## Leucine-rich repeat and fibronectin type-III domain-containing protein 3 (Lrfn3) in Mus musculus

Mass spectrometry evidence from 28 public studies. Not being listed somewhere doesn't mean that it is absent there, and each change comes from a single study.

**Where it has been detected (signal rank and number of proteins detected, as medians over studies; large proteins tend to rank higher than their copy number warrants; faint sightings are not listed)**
dentate gyrus — rank 2500 of 4700 (1 study)
cerebral cortex — rank 3700 of 7100 (4 studies, 2800 to 5100)
hippocampus — rank 3800 of 6700 (9 studies, middle half 3400 to 4300)
cerebellum — rank 3600 of 6000 (1 study)
brain — rank 3800 of 6600 (9 studies, middle half 3600 to 4700)
hippocampal neurons — rank 4300 of 8000 (1 study)
cortex — rank 4000 of 6700 (1 study)
primary neurons — rank 5200 of 9200 (1 study)
hypothalamus — rank 4400 of 6300 (3 studies, 3800 to 4600)
cortical neurons — rank 5200 of 8600 (1 study)
thalamus — rank 5600 of 8800 (1 study)

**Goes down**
cyclopiazonic acid (36 h) vs untreated [cranial motor neurons induced from mouse embryonic stem cells]: 1.5-fold (n=2)

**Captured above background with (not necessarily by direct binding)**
anti-IgLON5 antibody-induced IgLON5 cluster proximity labeling vs control IgG labeling [primary hippocampal neurons from wild-type neonatal mice cultured to DIV12, biotinylated by antibody-guided proximity labeling]: 2.6-fold (n=4)